# 40S ribosomal protein S21-like protein (CTHT_0074200), Chaetomium thermophilum

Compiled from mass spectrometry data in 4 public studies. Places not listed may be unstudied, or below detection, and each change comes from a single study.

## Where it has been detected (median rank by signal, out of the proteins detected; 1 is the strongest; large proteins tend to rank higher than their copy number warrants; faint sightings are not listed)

cultured cells  #150 of 5000 (1 study)
mycelium  #840 of 3700 (1 study)

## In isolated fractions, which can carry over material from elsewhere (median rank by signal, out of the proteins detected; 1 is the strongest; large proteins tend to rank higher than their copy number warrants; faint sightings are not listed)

cultured cells, high-molecular-weight SEC fractions  #93 of 3000 (1 study)

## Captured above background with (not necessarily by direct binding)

IgG-Sepharose TAP pull-outs from mycelium of Chaetomium thermophilum | Naa15 pull-down vs untagged wild-type control | 3.2-fold (n=3)